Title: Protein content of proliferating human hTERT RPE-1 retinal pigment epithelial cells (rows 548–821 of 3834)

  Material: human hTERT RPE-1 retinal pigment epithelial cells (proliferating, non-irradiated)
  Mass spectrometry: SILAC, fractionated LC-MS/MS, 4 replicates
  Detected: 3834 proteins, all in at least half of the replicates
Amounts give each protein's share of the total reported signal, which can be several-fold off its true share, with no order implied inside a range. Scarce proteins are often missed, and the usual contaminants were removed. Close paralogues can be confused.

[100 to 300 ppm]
Symbol	Protein id	Protein
ACADVL	P49748	Very long-chain specific acyl-CoA dehydrogenase, mitochondrial
ACO1	P21399	Cytoplasmic aconitate hydratase
ACSL3	O95573	Fatty acid CoA ligase Acsl3
ACTR2	P61160	Actin-related protein 2
ADAM9	Q13443	Disintegrin and metalloproteinase domain-containing protein 9
ADD2	P35612	Beta-adducin
ADSS2	P30520	Adenylosuccinate synthetase isozyme 2
AIFM1	O95831	Apoptosis-inducing factor 1, mitochondrial
AKR1A1	P14550	Aldo-keto reductase family 1 member A1
ALDH9A1	P49189	4-trimethylaminobutyraldehyde dehydrogenase
ANP32A	P39687	Acidic leucine-rich nuclear phosphoprotein 32 family member A
ANXA4	P09525	Annexin A4
AP1M1	Q9BXS5	AP-1 complex subunit mu-1
AP2A1	O95782	AP-2 complex subunit alpha-1
AP3B1	O00203	AP-3 complex subunit beta-1
AP3D1	O14617	AP-3 complex subunit delta-1
APEX1	P27695	DNA repair nuclease/redox regulator APEX1
ARHGDIA	P52565	Rho GDP-dissociation inhibitor 1
ARL3	P36405	ADP-ribosylation factor-like protein 3
ARPC2	O15144	Actin-related protein 2/3 complex subunit 2
ASPH	Q12797	Aspartyl/asparaginyl beta-hydroxylase
ATP5PD	O75947	ATP synthase peripheral stalk subunit d, mitochondrial
ATP5PF	P18859	ATP synthase peripheral stalk subunit F6, mitochondrial
ATP6V1B2	P21281	V-type proton ATPase subunit B, brain isoform
BAG2	O95816	BAG family molecular chaperone regulator 2
BCAT1	P54687	Branched-chain-amino-acid aminotransferase, cytosolic
BCCIP	Q9P287	BRCA2 and CDKN1A-interacting protein
BOP1	Q14137	Ribosome biogenesis protein BOP1
CAAP1	Q9H8G2	Caspase activity and apoptosis inhibitor 1
CACNA2D1	P54289	Voltage-dependent calcium channel subunit alpha-2/delta-1
CAD	P27708	Multifunctional protein CAD
CAPN1	P07384	Calpain-1 catalytic subunit
CAT	P04040	Catalase
CCAR2	Q8N163	Cell cycle and apoptosis regulator protein 2
CDC37	Q16543	Hsp90 co-chaperone Cdc37
CEP170	Q5SW79	Centrosomal protein of 170 kDa
CFL2	Q9Y281	Cofilin-2
CHORDC1	Q9UHD1	Cysteine and histidine-rich domain-containing protein 1
CIRBP	K7ELT6	Cold-inducible RNA-binding protein
CLINT1	Q14677	Clathrin interactor 1
CLIP1	P30622	CAP-Gly domain-containing linker protein 1
CMPK1	P30085	UMP-CMP kinase
CNDP2	Q96KP4	Cytosolic non-specific dipeptidase
CNPY2	Q9Y2B0	Protein canopy homolog 2
COPE	O14579	Coatomer subunit epsilon
COPS3	Q9UNS2	COP9 signalosome complex subunit 3
COPS4	Q9BT78	COP9 signalosome complex subunit 4
COPS7A	Q9UBW8	COP9 signalosome complex subunit 7a
CTBP2	P56545	C-terminal-binding protein 2
CTPS1	P17812	CTP synthase 1
CTSC	P53634	Dipeptidyl peptidase 1
CUL4B	Q13620	Cullin-4B
CYB5R3	P00387	NADH-cytochrome b5 reductase 3
DCTN2	Q13561	Dynactin subunit 2
DCTN4	Q9UJW0	Dynactin subunit 4
DDAH1	O94760	N(G),N(G)-dimethylarginine dimethylaminohydrolase 1
DDOST	P39656	Dolichyl-diphosphooligosaccharide--protein glycosyltransferase 48 kDa subunit
DDX1	Q92499	ATP-dependent RNA helicase DDX1
DDX17	Q92841	Probable ATP-dependent RNA helicase DDX17
DDX46	Q7L014	Probable ATP-dependent RNA helicase DDX46
DDX6	P26196	Probable ATP-dependent RNA helicase DDX6
DEK	P35659	Protein DEK
DNAJA1	P31689	DnaJ homolog subfamily A member 1
DNAJA2	O60884	DnaJ homolog subfamily A member 2
DNAJB4	Q9UDY4	DnaJ homolog subfamily B member 4
DNMT1	P26358	DNA (cytosine-5)-methyltransferase 1
DSCAM	O60469	Cell adhesion molecule DSCAM
DSP	P15924	Desmoplakin
DYNC1I2	Q13409	Cytoplasmic dynein 1 intermediate chain 2
DYNC1LI1	Q9Y6G9	Cytoplasmic dynein 1 light intermediate chain 1
ECHS1	P30084	Enoyl-CoA hydratase, mitochondrial
ECPAS	Q5VYK3	Proteasome adapter and scaffold protein ECM29
EFHD2	Q96C19	EF-hand domain-containing protein D2
EFTUD2	Q15029	116 kDa U5 small nuclear ribonucleoprotein component
EGFR	P00533	Epidermal growth factor receptor
EIF2A	Q9BY44	Eukaryotic translation initiation factor 2A
EIF2S1	P05198	Eukaryotic translation initiation factor 2 subunit 1
EIF3I	Q13347	Eukaryotic translation initiation factor 3 subunit I
EMP3	P54852	Epithelial membrane protein 3
EPS8	Q12929	Epidermal growth factor receptor kinase substrate 8
ERP44	Q9BS26	Endoplasmic reticulum resident protein 44
ETF1	P62495	Eukaryotic peptide chain release factor subunit 1
EWSR1	Q01844	RNA-binding protein EWS
F3	P13726	Tissue factor
FAM114A1	Q8IWE2	Protein NOXP20
FAM120A	Q9NZB2	Constitutive coactivator of PPAR-gamma-like protein 1
FARSA	Q9Y285	Phenylalanine--tRNA ligase alpha subunit
FBLN1	P23142	Fibulin-1
FH	P07954	Fumarate hydratase, mitochondrial
FUBP1	Q96AE4	Far upstream element-binding protein 1
FUBP3	Q96I24	Far upstream element-binding protein 3
FXR1	P51114	RNA-binding protein FXR1
GALNT2	Q10471	Polypeptide N-acetylgalactosaminyltransferase 2
GARS1	P41250	Glycine--tRNA ligase
GBA1	P04062	Lysosomal acid glucosylceramidase
GBE1	Q04446	1,4-alpha-glucan-branching enzyme
GBF1	Q92538	Golgi-specific brefeldin A-resistance guanine nucleotide exchange factor 1
GCLM	P48507	Glutamate--cysteine ligase regulatory subunit
GFUS	Q13630	GDP-L-fucose synthase
GLG1	Q92896	Golgi apparatus protein 1
GLOD4	Q9HC38	Glyoxalase domain-containing protein 4
GMPS	P49915	GMP synthase [glutamine-hydrolyzing]
GNB2	P62879	Guanine nucleotide-binding protein G(I)/G(S)/G(T) subunit beta-2
GOLIM4	O00461	Golgi integral membrane protein 4
GRHPR	Q9UBQ7	Glyoxylate reductase/hydroxypyruvate reductase
GSS	P48637	Glutathione synthetase
H1-5	P16401	Histone H1.5
HADHA	P40939	Trifunctional enzyme subunit alpha, mitochondrial
HEBP1	Q9NRV9	Heme-binding protein 1
HECTD1	Q9ULT8	E3 ubiquitin-protein ligase HECTD1
HGS	O14964	Hepatocyte growth factor-regulated tyrosine kinase substrate
HK2	P52789	Hexokinase-2
HLA-A	P04439	HLA class I histocompatibility antigen, A alpha chain
HNRNPA3	P51991	Heterogeneous nuclear ribonucleoprotein A3
HNRNPAB	Q99729	Heterogeneous nuclear ribonucleoprotein A/B
HNRNPUL2	Q1KMD3	Heterogeneous nuclear ribonucleoprotein U-like protein 2
HPCAL1	P37235	Hippocalcin-like protein 1
HSD17B10	Q99714	3-hydroxyacyl-CoA dehydrogenase type-2
HSPG2	P98160	Basement membrane-specific heparan sulfate proteoglycan core protein
IDH1	O75874	Isocitrate dehydrogenase [NADP] cytoplasmic
ITGAV	P06756	Integrin alpha-V
ITGB5	P18084	Integrin beta-5
JAK2	O60674	Tyrosine-protein kinase JAK2
KIF20B	Q96Q89	Kinesin-like protein KIF20B
KPNA1	P52294	Importin subunit alpha-5
LAMC1	P11047	Laminin subunit gamma-1
LIMS1	P48059	LIM and senescent cell antigen-like-containing domain protein 1
LMAN2	Q12907	Vesicular integral-membrane protein VIP36
LRPAP1	P30533	Alpha-2-macroglobulin receptor-associated protein
LUZP1	Q86V48	Leucine zipper protein 1
MARCKS	P29966	Myristoylated alanine-rich C-kinase substrate
MARS1	P56192	Methionine--tRNA ligase, cytoplasmic
MAT2A	P31153	S-adenosylmethionine synthase isoform type-2
MCM3	P25205	DNA replication licensing factor MCM3
MCM4	P33991	DNA replication licensing factor MCM4
MCM5	P33992	DNA replication licensing factor MCM5
MCM6	Q14566	DNA replication licensing factor MCM6
METAP1	P53582	Methionine aminopeptidase 1
MMP14	P50281	Matrix metalloproteinase-14
MMS19	Q96T76	MMS19 nucleotide excision repair protein homolog
MPRIP	Q6WCQ1	Myosin phosphatase Rho-interacting protein
MYLK	Q15746	Myosin light chain kinase, smooth muscle
MYO6	Q9UM54	Unconventional myosin-VI
NAA15	Q9BXJ9	N-alpha-acetyltransferase 15, NatA auxiliary subunit
NAMPT	P43490	Nicotinamide phosphoribosyltransferase
NCBP1	Q09161	Nuclear cap-binding protein subunit 1
NCEH1	Q6PIU2	Neutral cholesterol ester hydrolase 1
NDUFB5	O43674	NADH dehydrogenase [ubiquinone] 1 beta subcomplex subunit 5, mitochondrial
NDUFV1	P49821	NADH dehydrogenase [ubiquinone] flavoprotein 1, mitochondrial
NIBAN2	Q96TA1	Protein Niban 2
NONO	Q15233	Non-POU domain-containing octamer-binding protein
NPLOC4	Q8TAT6	Nuclear protein localization protein 4 homolog
NRP1	O14786	Neuropilin-1
NSF	P46459	Vesicle-fusing ATPase
NUP93	Q8N1F7	Nuclear pore complex protein Nup93
OAT	P04181	Ornithine aminotransferase, mitochondrial
P3H4	Q92791	Endoplasmic reticulum protein SC65
PAFAH1B1	P43034	Platelet-activating factor acetylhydrolase IB subunit beta
PAFAH1B3	Q15102	Platelet-activating factor acetylhydrolase IB subunit alpha1
PAK2	Q13177	Serine/threonine-protein kinase PAK 2
PALLD	Q8WX93	Palladin
PDCD11	Q14690	Protein RRP5 homolog
PDCD5	O14737	Programmed cell death protein 5
PFAS	O15067	Phosphoribosylformylglycinamidine synthase
PFDN1	O60925	Prefoldin subunit 1
PFDN5	Q99471	Prefoldin subunit 5
PFKL	P17858	ATP-dependent 6-phosphofructokinase, liver type
PFN2	P35080	Profilin-2
PGM3	O95394	Phosphoacetylglucosamine mutase
PLIN3	O60664	Perilipin-3
PLOD2	O00469	Procollagen-lysine,2-oxoglutarate 5-dioxygenase 2
PNMA2	Q9UL42	Paraneoplastic antigen Ma2
PNP	P00491	Purine nucleoside phosphorylase
POLR2J	P52435	DNA-directed RNA polymerase II subunit RPB11-a
PPFIBP1	Q86W92	Liprin-beta-1
PPP1R12A	O14974	Protein phosphatase 1 regulatory subunit 12A
PPP1R14B	Q96C90	Protein phosphatase 1 regulatory subunit 14B
PPP2R1A	P30153	Serine/threonine-protein phosphatase 2A 65 kDa regulatory subunit A alpha isoform
PPP2R2A	P63151	Serine/threonine-protein phosphatase 2A 55 kDa regulatory subunit B alpha isoform
PREP	P48147	Prolyl endopeptidase
PRPF8	Q6P2Q9	Pre-mRNA-processing-splicing factor 8
PRPS1	P60891	Ribose-phosphate pyrophosphokinase 1
PSMC4	P43686	26S proteasome regulatory subunit 6B
PSMC5	P62195	26S proteasome regulatory subunit 8
PSMD11	O00231	26S proteasome non-ATPase regulatory subunit 11
PSMD12	O00232	26S proteasome non-ATPase regulatory subunit 12
PTPN1	P18031	Tyrosine-protein phosphatase non-receptor type 1
PUF60	Q9UHX1	Poly(U)-binding-splicing factor PUF60
RAB11B/RAB11A	Q15907	Ras-related protein Rab-11B
RAB14	P61106	Ras-related protein Rab-14
RAI14	Q9P0K7	Ankycorbin
RANBP2	P49792	E3 SUMO-protein ligase RanBP2
RAP1GDS1	P52306	Rap1 GTPase-GDP dissociation stimulator 1
RBM25	P49756	RNA-binding protein 25
RBM4/RBM4B	Q9BWF3	RNA-binding protein 4
RDX	P35241	Radixin
RPA1	P27694	Replication protein A 70 kDa DNA-binding subunit
RPL18A	Q02543	Large ribosomal subunit protein eL20
RPL30	P62888	Large ribosomal subunit protein eL30
RPL35A	P18077	Large ribosomal subunit protein eL33
RPL36AL/RPL36A	Q969Q0	Ribosomal protein eL42-like
RPL38	P63173	Large ribosomal subunit protein eL38
RPS14	P62263	Small ribosomal subunit protein uS11
RPS25	P62851	Small ribosomal subunit protein eS25
RTCB	Q9Y3I0	RNA-splicing ligase RtcB homolog
SAFB2	Q14151	Scaffold attachment factor B2
SARNP	P82979	SAP domain-containing ribonucleoprotein
SEC13	P55735	Protein SEC13 homolog
SEC24C	P53992	Protein transport protein Sec24C
SERBP1	Q8NC51	SERPINE1 mRNA-binding protein 1
SF3A1	Q15459	Splicing factor 3A subunit 1
SF3B2	Q13435	Splicing factor 3B subunit 2
SF3B3	Q15393	Splicing factor 3B subunit 3
SFPQ	P23246	Splicing factor, proline- and glutamine-rich
SFXN1	Q9H9B4	Sideroflexin-1
SGTA	O43765	Small glutamine-rich tetratricopeptide repeat-containing protein alpha
SH3KBP1	Q96B97	SH3 domain-containing kinase-binding protein 1
SHPK	Q9UHJ6	Sedoheptulokinase
SLAIN2	Q9P270	SLAIN motif-containing protein 2
SLC16A3	O15427	Monocarboxylate transporter 4
SLC2A1	P11166	Solute carrier family 2, facilitated glucose transporter member 1
SMC3	Q9UQE7	Structural maintenance of chromosomes protein 3
SMC4	Q9NTJ3	Structural maintenance of chromosomes protein 4
SMS	P52788	Spermine synthase
SNRPA1	P09661	U2 small nuclear ribonucleoprotein A'
SNRPD2	P62316	Small nuclear ribonucleoprotein Sm D2
SNRPF	P62306	Small nuclear ribonucleoprotein F
SNU13	P55769	NHP2-like protein 1
SNX6	Q9UNH7	Sorting nexin-6
SPARC	P09486	SPARC
SPART	Q8N0X7	Spartin
SRP68	Q9UHB9	Signal recognition particle subunit SRP68
SRPRB	Q9Y5M8	Signal recognition particle receptor subunit beta
SRRM2	Q9UQ35	Serine/arginine repetitive matrix protein 2
SSB	P05455	Lupus La protein
SSRP1	Q08945	FACT complex subunit SSRP1
ST13/ST13P5	P50502	Hsc70-interacting protein
STK24	Q9Y6E0	Serine/threonine-protein kinase 24
STK39	Q9UEW8	STE20/SPS1-related proline-alanine-rich protein kinase
SUB1	P53999	Activated RNA polymerase II transcriptional coactivator p15
SUCLA2	Q9P2R7	Succinate--CoA ligase [ADP-forming] subunit beta, mitochondrial
SUGT1	Q9Y2Z0	Protein SGT1 homolog
SUPT16H	Q9Y5B9	FACT complex subunit SPT16
TFG	Q92734	Protein TFG
TMED10	P49755	Transmembrane emp24 domain-containing protein 10
TMX1	Q9H3N1	Thioredoxin-related transmembrane protein 1
TOMM70	O94826	Mitochondrial import receptor subunit TOM70
TOR1AIP1	Q5JTV8	Torsin-1A-interacting protein 1
TPP2	P29144	Tripeptidyl-peptidase 2
TRA2B	P62995	Transformer-2 protein homolog beta
TRIM28	Q13263	Transcription intermediary factor 1-beta
TRIOBP	Q9H2D6	TRIO and F-actin-binding protein
TWF1	Q12792	Twinfilin-1
TXLNA	P40222	Alpha-taxilin
TXNDC17	Q9BRA2	Thioredoxin domain-containing protein 17
UACA	Q9BZF9	Uveal autoantigen with coiled-coil domains and ankyrin repeats
UBA2	Q9UBT2	SUMO-activating enzyme subunit 2
UBR4	Q5T4S7	E3 ubiquitin-protein ligase UBR4
UGGT1	Q9NYU2	UDP-glucose:glycoprotein glucosyltransferase 1
UGP2	Q16851	UTP--glucose-1-phosphate uridylyltransferase
UPF1	Q92900	Regulator of nonsense transcripts 1
USO1	O60763	General vesicular transport factor p115
USP9X/USP9Y	Q93008	Ubiquitin carboxyl-terminal hydrolase 9X
VASP	P50552	Vasodilator-stimulated phosphoprotein
VTA1	Q9NP79	Vacuolar protein sorting-associated protein VTA1 homolog
WARS1	P23381	Tryptophan--tRNA ligase, cytoplasmic
WIZ	O95785	Protein Wiz
XPNPEP1	Q9NQW7	Xaa-Pro aminopeptidase 1
YARS1	P54577	Tyrosine--tRNA ligase, cytoplasmic
YWHAH	Q04917	14-3-3 protein eta
ZC3HAV1	Q7Z2W4	Zinc finger CCCH-type antiviral protein 1

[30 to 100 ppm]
Gene	Accession	Protein name
APMAP	Q9HDC9	Adipocyte plasma membrane-associated protein
NDUFS1	P28331	NADH-ubiquinone oxidoreductase 75 kDa subunit, mitochondrial
PFDN6	O15212	Prefoldin subunit 6